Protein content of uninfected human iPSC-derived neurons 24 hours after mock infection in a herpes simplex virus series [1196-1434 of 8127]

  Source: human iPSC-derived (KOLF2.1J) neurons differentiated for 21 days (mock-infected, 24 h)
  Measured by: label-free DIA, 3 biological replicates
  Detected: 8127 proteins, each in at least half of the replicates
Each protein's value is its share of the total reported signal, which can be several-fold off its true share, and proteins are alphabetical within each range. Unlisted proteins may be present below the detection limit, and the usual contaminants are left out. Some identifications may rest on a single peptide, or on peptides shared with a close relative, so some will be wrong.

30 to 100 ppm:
{"gene": "ABRACL", "accession": "Q9P1F3", "description": "Costars family protein ABRACL"}
{"gene": "ACAD8", "accession": "Q9UKU7", "description": "Isobutyryl-CoA dehydrogenase, mitochondrial"}
{"gene": "ACIN1", "accession": "Q9UKV3", "description": "Apoptotic chromatin condensation inducer in the nucleus"}
{"gene": "ACOT13", "accession": "Q9NPJ3", "description": "Acyl-coenzyme A thioesterase 13"}
{"gene": "ACTL6A", "accession": "O96019", "description": "Actin-like protein 6A"}
{"gene": "ACTN1", "accession": "P12814", "description": "Alpha-actinin-1"}
{"gene": "AFAP1", "accession": "Q8N556", "description": "Actin filament-associated protein 1"}
{"gene": "AFG3L2", "accession": "Q9Y4W6", "description": "Mitochondrial inner membrane m-AAA protease component AFG3L2"}
{"gene": "AHNAK2", "accession": "Q8IVF2", "description": "Protein AHNAK2"}
{"gene": "AIFM1", "accession": "O95831", "description": "Apoptosis-inducing factor 1, mitochondrial"}
{"gene": "AIP", "accession": "O00170", "description": "AH receptor-interacting protein"}
{"gene": "AKR7A2/AKR7L", "accession": "O43488", "description": "Aflatoxin B1 aldehyde reductase member 2"}
{"gene": "ALDH3A2", "accession": "P51648", "description": "Aldehyde dehydrogenase family 3 member A2"}
{"gene": "ALDH6A1", "accession": "Q02252", "description": "Methylmalonate-semialdehyde/malonate-semialdehyde dehydrogenase [acylating], mitochondrial"}
{"gene": "ANP32A/ANP32CP", "accession": "P39687", "description": "Acidic leucine-rich nuclear phosphoprotein 32 family member A"}
{"gene": "ARHGAP1", "accession": "Q07960", "description": "Rho GTPase-activating protein 1"}
{"gene": "ARHGAP35", "accession": "Q9NRY4", "description": "Rho GTPase-activating protein 35"}
{"gene": "ARL1", "accession": "P40616", "description": "ADP-ribosylation factor-like protein 1"}
{"gene": "ARL6IP1", "accession": "Q15041", "description": "ADP-ribosylation factor-like protein 6-interacting protein 1"}
{"gene": "ARPC5", "accession": "O15511", "description": "Actin-related protein 2/3 complex subunit 5"}
{"gene": "ATCAY", "accession": "Q86WG3", "description": "Caytaxin"}
{"gene": "ATP1A1", "accession": "P05023", "description": "Sodium/potassium-transporting ATPase subunit alpha-1"}
{"gene": "ATP5PD", "accession": "O75947", "description": "ATP synthase peripheral stalk subunit d, mitochondrial"}
{"gene": "BCAP31", "accession": "P51572", "description": "B-cell receptor-associated protein 31"}
{"gene": "BOLA2", "accession": "Q9H3K6", "description": "BolA-like protein 2"}
{"gene": "BPHL", "accession": "Q86WA6", "description": "Serine hydrolase BPHL"}
{"gene": "BRSK2/BRSK1", "accession": "Q8IWQ3", "description": "Serine/threonine-protein kinase BRSK2"}
{"gene": "BTF3L4", "accession": "Q96K17", "description": "Transcription factor BTF3 homolog 4"}
{"gene": "BUB3", "accession": "O43684", "description": "Mitotic checkpoint protein BUB3"}
{"gene": "C3", "accession": "P01024", "description": "Complement C3"}
{"gene": "CALB1", "accession": "P05937", "description": "Calbindin"}
{"gene": "CAPN2", "accession": "P17655", "description": "Calpain-2 catalytic subunit"}
{"gene": "CDC42BPB", "accession": "Q9Y5S2", "description": "Serine/threonine-protein kinase MRCK beta"}
{"gene": "CDV3", "accession": "Q9UKY7", "description": "Protein CDV3 homolog"}
{"gene": "CHORDC1", "accession": "Q9UHD1", "description": "Cysteine and histidine-rich domain-containing protein 1"}
{"gene": "CNTNAP1", "accession": "P78357", "description": "Contactin-associated protein 1"}
{"gene": "COPE", "accession": "O14579", "description": "Coatomer subunit epsilon"}
{"gene": "COPS5", "accession": "Q92905", "description": "COP9 signalosome complex subunit 5"}
{"gene": "COPS6", "accession": "Q7L5N1", "description": "COP9 signalosome complex subunit 6"}
{"gene": "CORO2A", "accession": "Q92828", "description": "Coronin-2A"}
{"gene": "CPSF6", "accession": "Q16630", "description": "Cleavage and polyadenylation specificity factor subunit 6"}
{"gene": "CRACD", "accession": "Q6ZU35", "description": "Capping protein-inhibiting regulator of actin dynamics"}
{"gene": "CRAT", "accession": "P43155", "description": "Carnitine O-acetyltransferase"}
{"gene": "CRKL", "accession": "P46109", "description": "Crk-like protein"}
{"gene": "CSNK1A1L/CSNK1A1", "accession": "Q8N752", "description": "Casein kinase I isoform alpha-like"}
{"gene": "CSNK1D/CSNK1E", "accession": "P48730", "description": "Casein kinase I isoform delta"}
{"gene": "CTNNBL1", "accession": "Q8WYA6", "description": "Beta-catenin-like protein 1"}
{"gene": "CTPS2", "accession": "Q9NRF8", "description": "CTP synthase 2"}
{"gene": "CUL4B", "accession": "Q13620", "description": "Cullin-4B"}
{"gene": "CUL5", "accession": "Q93034", "description": "Cullin-5"}
{"gene": "CYTH3/CYTH2/CYTH1", "accession": "O43739", "description": "Cytohesin-3"}
{"gene": "DAZAP1", "accession": "Q96EP5", "description": "DAZ-associated protein 1"}
{"gene": "DCTN3", "accession": "O75935", "description": "Dynactin subunit 3"}
{"gene": "DCTN4", "accession": "Q9UJW0", "description": "Dynactin subunit 4"}
{"gene": "DCTN5", "accession": "Q9BTE1", "description": "Dynactin subunit 5"}
{"gene": "DDX19A/DDX19B", "accession": "Q9NUU7", "description": "ATP-dependent RNA helicase DDX19A"}
{"gene": "DDX39A", "accession": "O00148", "description": "ATP-dependent RNA helicase DDX39A"}
{"gene": "DEK", "accession": "P35659", "description": "Protein DEK"}
{"gene": "DHRS7", "accession": "Q9Y394", "description": "Dehydrogenase/reductase SDR family member 7"}
{"gene": "DIABLO", "accession": "Q9NR28", "description": "Diablo IAP-binding mitochondrial protein"}
{"gene": "DLG3", "accession": "Q92796", "description": "Disks large homolog 3"}
{"gene": "DNAJA1", "accession": "P31689", "description": "DnaJ homolog subfamily A member 1"}
{"gene": "DNAJB11", "accession": "Q9UBS4", "description": "DnaJ homolog subfamily B member 11"}
{"gene": "DNAJC11", "accession": "Q9NVH1", "description": "DnaJ homolog subfamily C member 11"}
{"gene": "DNAJC6", "accession": "O75061", "description": "Auxilin"}
{"gene": "EEF1D", "accession": "P29692", "description": "Elongation factor 1-delta"}
{"gene": "EEF1E1", "accession": "O43324", "description": "Eukaryotic translation elongation factor 1 epsilon-1"}
{"gene": "EIF2S2", "accession": "P20042", "description": "Eukaryotic translation initiation factor 2 subunit 2"}
{"gene": "EIF3D", "accession": "O15371", "description": "Eukaryotic translation initiation factor 3 subunit D"}
{"gene": "EIF3L", "accession": "Q9Y262", "description": "Eukaryotic translation initiation factor 3 subunit L"}
{"gene": "EIF4G1", "accession": "Q04637", "description": "Eukaryotic translation initiation factor 4 gamma 1"}
{"gene": "ELMOD2", "accession": "Q8IZ81", "description": "ELMO domain-containing protein 2"}
{"gene": "EPB41", "accession": "P11171", "description": "Protein 4.1"}
{"gene": "EPHB2", "accession": "P29323", "description": "Ephrin type-B receptor 2"}
{"gene": "EPHX1", "accession": "P07099", "description": "Epoxide hydrolase 1"}
{"gene": "EWSR1", "accession": "Q01844", "description": "RNA-binding protein EWS"}
{"gene": "FADS2", "accession": "O95864", "description": "Acyl-CoA 6-desaturase"}
{"gene": "FLII", "accession": "Q13045", "description": "Protein flightless-1 homolog"}
{"gene": "FMNL2", "accession": "Q96PY5", "description": "Formin-like protein 2"}
{"gene": "FMR1", "accession": "Q06787", "description": "Fragile X messenger ribonucleoprotein 1"}
{"gene": "FNBP1L", "accession": "Q5T0N5", "description": "Formin-binding protein 1-like"}
{"gene": "FUCA1", "accession": "P04066", "description": "Tissue alpha-L-fucosidase"}
{"gene": "G3BP2", "accession": "Q9UN86", "description": "Ras GTPase-activating protein-binding protein 2"}
{"gene": "GATD1", "accession": "Q8NB37", "description": "Glutamine amidotransferase-like class 1 domain-containing protein 1"}
{"gene": "GMFB", "accession": "P60983", "description": "Glia maturation factor beta"}
{"gene": "GMPS", "accession": "P49915", "description": "GMP synthase [glutamine-hydrolyzing]"}
{"gene": "GPSM1", "accession": "Q86YR5", "description": "G-protein-signaling modulator 1"}
{"gene": "GRB2", "accession": "P62993", "description": "Growth factor receptor-bound protein 2"}
{"gene": "GSPT2", "accession": "Q8IYD1", "description": "Eukaryotic peptide chain release factor GTP-binding subunit ERF3B"}
{"gene": "GTPBP1", "accession": "O00178", "description": "GTP-binding protein 1"}
{"gene": "GUK1", "accession": "Q16774", "description": "Guanylate kinase"}
{"gene": "HDAC6", "accession": "Q9UBN7", "description": "Protein deacetylase HDAC6"}
{"gene": "HIBCH", "accession": "Q6NVY1", "description": "3-hydroxyisobutyryl-CoA hydrolase, mitochondrial"}
{"gene": "HMGB2", "accession": "P26583", "description": "High mobility group protein B2"}
{"gene": "HSPA13", "accession": "P48723", "description": "Heat shock 70 kDa protein 13"}
{"gene": "INPP5F", "accession": "Q9Y2H2", "description": "Phosphatidylinositide phosphatase SAC2"}
{"gene": "ITPA", "accession": "Q9BY32", "description": "Inosine triphosphate pyrophosphatase"}
{"gene": "KBTBD11", "accession": "O94819", "description": "Kelch repeat and BTB domain-containing protein 11"}
{"gene": "KIDINS220", "accession": "Q9ULH0", "description": "Kinase D-interacting substrate of 220 kDa"}
{"gene": "KPNA4", "accession": "O00629", "description": "Importin subunit alpha-3"}
{"gene": "LIN28B", "accession": "Q6ZN17", "description": "Protein lin-28 homolog B"}
{"gene": "LINGO1", "accession": "Q96FE5", "description": "Leucine-rich repeat and immunoglobulin-like domain-containing nogo receptor-interacting protein 1"}
{"gene": "LMAN1", "accession": "P49257", "description": "Protein ERGIC-53"}
{"gene": "LNPK", "accession": "Q9C0E8", "description": "Endoplasmic reticulum junction formation protein lunapark"}
{"gene": "LSAMP", "accession": "Q13449", "description": "Limbic system-associated membrane protein"}
{"gene": "LSM3", "accession": "P62310", "description": "U6 snRNA-associated Sm-like protein LSm3"}
{"gene": "LSM6", "accession": "P62312", "description": "U6 snRNA-associated Sm-like protein LSm6"}
{"gene": "MACROD1", "accession": "Q9BQ69", "description": "ADP-ribose glycohydrolase MACROD1"}
{"gene": "MAP1A", "accession": "P78559", "description": "Microtubule-associated protein 1A"}
{"gene": "MAPK3", "accession": "P27361", "description": "Mitogen-activated protein kinase 3"}
{"gene": "MARCKSL1", "accession": "P49006", "description": "MARCKS-related protein"}
{"gene": "MEAK7", "accession": "Q6P9B6", "description": "MTOR-associated protein MEAK7"}
{"gene": "MICAL1", "accession": "Q8TDZ2", "description": "[F-actin]-monooxygenase MICAL1"}
{"gene": "MRPS11", "accession": "P82912", "description": "Small ribosomal subunit protein uS11m"}
{"gene": "MSMO1", "accession": "Q15800", "description": "Methylsterol monooxygenase 1"}
{"gene": "MT-CO1", "accession": "P00395", "description": "Cytochrome c oxidase subunit 1"}
{"gene": "MTCL3", "accession": "Q5TF21", "description": "Microtubule cross-linking factor 3"}
{"gene": "MTX2", "accession": "O75431", "description": "Metaxin-2"}
{"gene": "MVK", "accession": "Q03426", "description": "Mevalonate kinase"}
{"gene": "NCBP1", "accession": "Q09161", "description": "Nuclear cap-binding protein subunit 1"}
{"gene": "NCLN", "accession": "Q969V3", "description": "BOS complex subunit NCLN"}
{"gene": "NDRG4", "accession": "Q9ULP0", "description": "Protein NDRG4"}
{"gene": "NDUFA11", "accession": "Q86Y39", "description": "NADH dehydrogenase [ubiquinone] 1 alpha subcomplex subunit 11"}
{"gene": "NDUFA12", "accession": "Q9UI09", "description": "NADH dehydrogenase [ubiquinone] 1 alpha subcomplex subunit 12"}
{"gene": "NDUFS5", "accession": "O43920", "description": "NADH dehydrogenase [ubiquinone] iron-sulfur protein 5"}
{"gene": "NEO1", "accession": "Q92859", "description": "Neogenin"}
{"gene": "NLN", "accession": "Q9BYT8", "description": "Neurolysin, mitochondrial"}
{"gene": "NOP56", "accession": "O00567", "description": "Nucleolar protein 56"}
{"gene": "NRBP1", "accession": "Q9UHY1", "description": "Nuclear receptor-binding protein"}
{"gene": "NSFL1C", "accession": "Q9UNZ2", "description": "NSFL1 cofactor p47"}
{"gene": "NUBP2", "accession": "Q9Y5Y2", "description": "Cytosolic Fe-S cluster assembly factor NUBP2"}
{"gene": "NUP210", "accession": "Q8TEM1", "description": "Nuclear pore membrane glycoprotein 210"}
{"gene": "OAT", "accession": "P04181", "description": "Ornithine aminotransferase, mitochondrial"}
{"gene": "OGT", "accession": "O15294", "description": "UDP-N-acetylglucosamine--peptide N-acetylglucosaminyltransferase 110 kDa subunit"}
{"gene": "P2RX3", "accession": "P56373", "description": "P2X purinoceptor 3"}
{"gene": "PAIP1", "accession": "Q9H074", "description": "Polyadenylate-binding protein-interacting protein 1"}
{"gene": "PANK4", "accession": "Q9NVE7", "description": "4'-phosphopantetheine phosphatase"}
{"gene": "PAPSS1", "accession": "O43252", "description": "Bifunctional 3'-phosphoadenosine 5'-phosphosulfate synthase 1"}
{"gene": "PBDC1", "accession": "Q9BVG4", "description": "Protein PBDC1"}
{"gene": "PCCA", "accession": "P05165", "description": "Propionyl-CoA carboxylase alpha chain, mitochondrial"}
{"gene": "PDE6D", "accession": "O43924", "description": "Retinal rod rhodopsin-sensitive cGMP 3',5'-cyclic phosphodiesterase subunit delta"}
{"gene": "PFAS", "accession": "O15067", "description": "Phosphoribosylformylglycinamidine synthase"}
{"gene": "PLBD2", "accession": "Q8NHP8", "description": "Putative phospholipase B-like 2"}
{"gene": "PLCH1", "accession": "Q4KWH8", "description": "1-phosphatidylinositol 4,5-bisphosphate phosphodiesterase eta-1"}
{"gene": "PLCL1", "accession": "Q15111", "description": "Inactive phospholipase C-like protein 1"}
{"gene": "PMVK", "accession": "Q15126", "description": "Phosphomevalonate kinase"}
{"gene": "PPFIA3", "accession": "O75145", "description": "Liprin-alpha-3"}
{"gene": "PPID", "accession": "Q08752", "description": "Peptidyl-prolyl cis-trans isomerase D"}
{"gene": "PPIH", "accession": "O43447", "description": "Peptidyl-prolyl cis-trans isomerase H"}
{"gene": "PPIP5K2/PPIP5K1", "accession": "O43314", "description": "Inositol hexakisphosphate and diphosphoinositol-pentakisphosphate kinase 2"}
{"gene": "PPM1H", "accession": "Q9ULR3", "description": "Protein phosphatase 1H"}
{"gene": "PPP1CC", "accession": "P36873", "description": "Serine/threonine-protein phosphatase PP1-gamma catalytic subunit"}
{"gene": "PPP5C", "accession": "P53041", "description": "Serine/threonine-protein phosphatase 5"}
{"gene": "PRKCSH", "accession": "P14314", "description": "Glucosidase 2 subunit beta"}
{"gene": "PRPF38A", "accession": "Q8NAV1", "description": "Pre-mRNA-splicing factor 38A"}
{"gene": "PRPSAP2", "accession": "O60256", "description": "Phosphoribosyl pyrophosphate synthase-associated protein 2"}
{"gene": "PRR36", "accession": "Q9H6K5", "description": "Proline-rich protein 36"}
{"gene": "PSMD5", "accession": "Q16401", "description": "26S proteasome non-ATPase regulatory subunit 5"}
{"gene": "PSMF1", "accession": "Q92530", "description": "Proteasome inhibitor PI31 subunit"}
{"gene": "PTGR1", "accession": "Q14914", "description": "Prostaglandin reductase 1"}
{"gene": "PTPRS", "accession": "Q13332", "description": "Receptor-type tyrosine-protein phosphatase S"}
{"gene": "PUF60", "accession": "Q9UHX1", "description": "Poly(U)-binding-splicing factor PUF60"}
{"gene": "PYCR1", "accession": "P32322", "description": "Pyrroline-5-carboxylate reductase 1, mitochondrial"}
{"gene": "RAB21", "accession": "Q9UL25", "description": "Ras-related protein Rab-21"}
{"gene": "RAB23", "accession": "Q9ULC3", "description": "Ras-related protein Rab-23"}
{"gene": "RAB33A", "accession": "Q14088", "description": "Ras-related protein Rab-33A"}
{"gene": "RAB3B", "accession": "P20337", "description": "Ras-related protein Rab-3B"}
{"gene": "RAB3GAP2", "accession": "Q9H2M9", "description": "Rab3 GTPase-activating protein non-catalytic subunit"}
{"gene": "RAB4A", "accession": "P20338", "description": "Ras-related protein Rab-4A"}
{"gene": "RABGAP1", "accession": "Q9Y3P9", "description": "Rab GTPase-activating protein 1"}
{"gene": "RBBP9", "accession": "O75884", "description": "Serine hydrolase RBBP9"}
{"gene": "RBM14", "accession": "Q96PK6", "description": "RNA-binding protein 14"}
{"gene": "RHOT1", "accession": "Q8IXI2", "description": "Mitochondrial Rho GTPase 1"}
{"gene": "RIC8B/RIC8A", "accession": "Q9NVN3", "description": "Chaperone Ric-8B"}
{"gene": "RIMS1", "accession": "Q86UR5", "description": "Regulating synaptic membrane exocytosis protein 1"}
{"gene": "RPS15", "accession": "P62841", "description": "Small ribosomal subunit protein uS19"}
{"gene": "RRAS2", "accession": "P62070", "description": "Ras-related protein R-Ras2"}
{"gene": "RSL1D1", "accession": "O76021", "description": "Ribosomal L1 domain-containing protein 1"}
{"gene": "RSU1", "accession": "Q15404", "description": "Ras suppressor protein 1"}
{"gene": "SAE1", "accession": "Q9UBE0", "description": "SUMO-activating enzyme subunit 1"}
{"gene": "SARNP", "accession": "P82979", "description": "SAP domain-containing ribonucleoprotein"}
{"gene": "SART3", "accession": "Q15020", "description": "Spliceosome associated factor 3, U4/U6 recycling protein"}
{"gene": "SBDS", "accession": "Q9Y3A5", "description": "Ribosome maturation protein SBDS"}
{"gene": "SCAMP5", "accession": "Q8TAC9", "description": "Secretory carrier-associated membrane protein 5"}
{"gene": "SDCBP", "accession": "O00560", "description": "Syntenin-1"}
{"gene": "SDHA", "accession": "P31040", "description": "Succinate dehydrogenase [ubiquinone] flavoprotein subunit, mitochondrial"}
{"gene": "SEC24C", "accession": "P53992", "description": "Protein transport protein Sec24C"}
{"gene": "SEC61A2/SEC61A1", "accession": "Q9H9S3", "description": "Protein transport protein Sec61 subunit alpha isoform 2"}
{"gene": "SEC63", "accession": "Q9UGP8", "description": "Translocation protein SEC63 homolog"}
{"gene": "SESTD1", "accession": "Q86VW0", "description": "SEC14 domain and spectrin repeat-containing protein 1"}
{"gene": "SF1", "accession": "Q15637", "description": "Splicing factor 1"}
{"gene": "SF3B2", "accession": "Q13435", "description": "Splicing factor 3B subunit 2"}
{"gene": "SH3BGRL2", "accession": "Q9UJC5", "description": "SH3 domain-binding glutamic acid-rich-like protein 2"}
{"gene": "SH3GLB1", "accession": "Q9Y371", "description": "Endophilin-B1"}
{"gene": "SLC1A4", "accession": "P43007", "description": "Neutral amino acid transporter A"}
{"gene": "SMARCA2/SMARCA4", "accession": "P51531", "description": "SWI/SNF-related matrix-associated actin-dependent regulator of chromatin subfamily A member 2"}
{"gene": "SMARCC2", "accession": "Q8TAQ2", "description": "SWI/SNF complex subunit SMARCC2"}
{"gene": "SNX3", "accession": "O60493", "description": "Sorting nexin-3"}
{"gene": "SNX6", "accession": "Q9UNH7", "description": "Sorting nexin-6"}
{"gene": "SOD1", "accession": "P00441", "description": "Superoxide dismutase [Cu-Zn]"}
{"gene": "SOD2", "accession": "P04179", "description": "Superoxide dismutase [Mn], mitochondrial"}
{"gene": "SORD", "accession": "Q00796", "description": "Sorbitol dehydrogenase"}
{"gene": "SPOCK3", "accession": "Q9BQ16", "description": "Testican-3"}
{"gene": "SPTBN2", "accession": "O15020", "description": "Spectrin beta chain, non-erythrocytic 2"}
{"gene": "SRCIN1", "accession": "Q9C0H9", "description": "SRC kinase signaling inhibitor 1"}
{"gene": "SRRT", "accession": "Q9BXP5", "description": "Serrate RNA effector molecule homolog"}
{"gene": "STRIP1", "accession": "Q5VSL9", "description": "Striatin-interacting protein 1"}
{"gene": "SYNGR1", "accession": "O43759", "description": "Synaptogyrin-1"}
{"gene": "TBC1D24", "accession": "Q9ULP9", "description": "TBC1 domain family member 24"}
{"gene": "TECR", "accession": "Q9NZ01", "description": "Very-long-chain enoyl-CoA reductase"}
{"gene": "TES", "accession": "Q9UGI8", "description": "Testin"}
{"gene": "TFAM", "accession": "Q00059", "description": "Transcription factor A, mitochondrial"}
{"gene": "THRAP3", "accession": "Q9Y2W1", "description": "Thyroid hormone receptor-associated protein 3"}
{"gene": "TIMM50", "accession": "Q3ZCQ8", "description": "Mitochondrial import inner membrane translocase subunit TIM50"}
{"gene": "TM9SF2", "accession": "Q99805", "description": "Transmembrane 9 superfamily member 2"}
{"gene": "TMEM126A", "accession": "Q9H061", "description": "Transmembrane protein 126A"}
{"gene": "TMEM43", "accession": "Q9BTV4", "description": "Transmembrane protein 43"}
{"gene": "TMX1", "accession": "Q9H3N1", "description": "Thioredoxin-related transmembrane protein 1"}
{"gene": "TOP1", "accession": "P11387", "description": "DNA topoisomerase 1"}
{"gene": "TP53BP1", "accession": "Q12888", "description": "TP53-binding protein 1"}
{"gene": "TPP1", "accession": "O14773", "description": "Tripeptidyl-peptidase 1"}
{"gene": "TRIM3", "accession": "O75382", "description": "Tripartite motif-containing protein 3"}
{"gene": "TRMT10C", "accession": "Q7L0Y3", "description": "tRNA methyltransferase 10 homolog C"}
{"gene": "TUBB8", "accession": "Q3ZCM7", "description": "Tubulin beta-8 chain"}
{"gene": "TXNDC5", "accession": "Q8NBS9", "description": "Thioredoxin domain-containing protein 5"}
{"gene": "UBA2", "accession": "Q9UBT2", "description": "SUMO-activating enzyme subunit 2"}
{"gene": "UBA5", "accession": "Q9GZZ9", "description": "Ubiquitin-like modifier-activating enzyme 5"}
{"gene": "UBE2K", "accession": "P61086", "description": "Ubiquitin-conjugating enzyme E2 K"}
{"gene": "UBE2O", "accession": "Q9C0C9", "description": "(E3-independent) E2 ubiquitin-conjugating enzyme"}
{"gene": "UFD1", "accession": "Q92890", "description": "Ubiquitin recognition factor in ER-associated degradation protein 1"}
{"gene": "UPF1", "accession": "Q92900", "description": "Regulator of nonsense transcripts 1"}
{"gene": "USP7", "accession": "Q93009", "description": "Ubiquitin carboxyl-terminal hydrolase 7"}
{"gene": "VAC14", "accession": "Q08AM6", "description": "Protein VAC14 homolog"}
{"gene": "VPS25", "accession": "Q9BRG1", "description": "Vacuolar protein-sorting-associated protein 25"}
{"gene": "VPS45", "accession": "Q9NRW7", "description": "Vacuolar protein sorting-associated protein 45"}
{"gene": "WBP2", "accession": "Q969T9", "description": "WW domain-binding protein 2"}
{"gene": "WDR37", "accession": "Q9Y2I8", "description": "WD repeat-containing protein 37"}
{"gene": "WDR7", "accession": "Q9Y4E6", "description": "WD repeat-containing protein 7"}
{"gene": "XPOT", "accession": "O43592", "description": "Exportin-T"}